# Oryza sativa GF14B (14-3-3-like protein GF14-B) [Q7XTE8]

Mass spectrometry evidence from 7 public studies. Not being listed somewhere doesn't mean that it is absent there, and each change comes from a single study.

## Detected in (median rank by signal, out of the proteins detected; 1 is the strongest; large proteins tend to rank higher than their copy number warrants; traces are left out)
anther  rank 96 of 1700 (1 study)
shoot (Oryza sativa with Rhizoctonia solani)  rank 200 of 4300 (1 study)
seed  rank 240 of 6000 (1 study)
shoot  rank 210 of 4300 (1 study)
seedling  rank 480 of 4200 (1 study)
leaf  rank 680 of 6800 (4 studies, 51 to 1000)

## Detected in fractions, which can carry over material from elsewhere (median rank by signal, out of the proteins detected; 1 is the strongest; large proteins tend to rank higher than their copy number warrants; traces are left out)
shoot, extracellular vesicles  rank 160 of 3900 (1 study)
shoot, extracellular vesicles (Oryza sativa with Rhizoctonia solani)  rank 170 of 3300 (1 study)

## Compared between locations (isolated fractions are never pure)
seed vs leaf — Oryza sativa — 6.2× higher (n=3)